# LOC686999 protein (Mphosph6), Rattus norvegicus

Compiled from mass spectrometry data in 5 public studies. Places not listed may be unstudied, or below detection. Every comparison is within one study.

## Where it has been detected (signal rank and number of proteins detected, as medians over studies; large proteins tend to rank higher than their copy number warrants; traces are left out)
- heart primordium: no. 3300 of 7200 (1 study)
- bone marrow mesenchymal stromal cells: no. 3400 of 7300 (1 study)
- primitive heart tube: no. 4200 of 7100 (1 study)
- cultured neuronal cells: no. 4000 of 6300 (1 study)
- heart: no. 4700 of 6700 (1 study)
- INS-1E cells: no. 6000 of 10000 (1 study)

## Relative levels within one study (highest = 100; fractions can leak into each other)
- fractions of INS-1E cells: nucleus 100, membranes 35, whole 29, cytoplasm 25

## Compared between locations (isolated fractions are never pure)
- nucleus vs total lysate — Rattus norvegicus INS-1E cells — 3.1-fold higher (n=3)